Small molecules identified in human stool reference material by LC-MS/MS (positive mode)

Human stool from adult donors was profiled among a set of human reference materials by nontargeted positive-mode liquid chromatography–tandem mass spectrometry. Compound names were assigned by matching fragment spectra to libraries. Stool composition reflects both diet and the metabolism of gut bacteria.

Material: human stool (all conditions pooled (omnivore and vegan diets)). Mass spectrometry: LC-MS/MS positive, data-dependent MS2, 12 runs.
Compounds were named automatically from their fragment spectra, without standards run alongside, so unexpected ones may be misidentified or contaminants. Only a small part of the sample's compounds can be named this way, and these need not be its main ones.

Citrulline  found in 12 of 12 runs
Tyrosine  found in 12 of 12 runs
Valylproline  found in 12 of 12 runs
Gly-Tyr  found in 11 of 12 runs
Thymine  found in 11 of 12 runs
Glutamic acid  found in 10 of 12 runs
Pantothenic acid  found in 10 of 12 runs
Phosphocholine  found in 10 of 12 runs
pyroGlu-Pro  found in 10 of 12 runs
Thr-Phe  found in 10 of 12 runs
Tyrosyl-proline  found in 10 of 12 runs
Methionine sulfoxide  found in 9 of 12 runs
Uracil  found in 9 of 12 runs
Enterolactone  found in 8 of 12 runs
Loliolide  found in 8 of 12 runs
Methionine  found in 8 of 12 runs
N-Acetylhistidine  found in 8 of 12 runs
Piperine  found in 8 of 12 runs
Tetrahydroharman-3-carboxylic acid  found in 8 of 12 runs
Val-Tyr  found in 8 of 12 runs
Glu-Tyr  found in 7 of 12 runs
Glutamine  found in 6 of 12 runs
Indolelactic acid  found in 6 of 12 runs
N-Acetylglutamic acid  found in 6 of 12 runs
N-Methyltyrosine  found in 6 of 12 runs
Pyridoxine  found in 6 of 12 runs
Thr-Pro  found in 6 of 12 runs
Equol  found in 5 of 12 runs
Glycyl-phenylalanine  found in 5 of 12 runs
Met-Val  found in 5 of 12 runs
Val-Glu  found in 5 of 12 runs
12-Ketolithocholic acid  found in 4 of 12 runs
O-Desmethylangolensin  found in 4 of 12 runs
Phenylacetylglutamic acid  found in 4 of 12 runs
Piperlonguminine  found in 4 of 12 runs
Urocanic acid  found in 4 of 12 runs
Asp-Phe  found in 3 of 12 runs
Aspartic acid  found in 3 of 12 runs
Dihydrodaidzein  found in 3 of 12 runs
Glu-Thr  found in 3 of 12 runs
N,N'-Diacetylputrescine  found in 3 of 12 runs
N-Acetylmuramic acid  found in 3 of 12 runs
Sinapic acid  found in 3 of 12 runs
Syringaldehyde  found in 3 of 12 runs
Syringic acid  found in 3 of 12 runs
6-Gingerol  found in 2 of 12 runs
Arginine  found in 2 of 12 runs
Caffeoylputrescine  found in 2 of 12 runs
Indole-3-carboxylic acid  found in 2 of 12 runs
N1-Acetylspermidine  found in 2 of 12 runs
Proline  found in 2 of 12 runs
Pseudouridine  found in 2 of 12 runs
Trp-Gly  found in 2 of 12 runs

Gut microbial products of plant food are prominent, including equol, O-desmethylangolensin and dihydrodaidzein from soy isoflavones, enterolactone from lignans, and indolelactic acid from tryptophan. Direct dietary compounds such as piperine and piperlonguminine from black pepper and 6-gingerol from ginger also appear, along with numerous short peptides. The runs are repeat analyses of pooled stool materials from omnivore and vegan donors, not of separate individuals.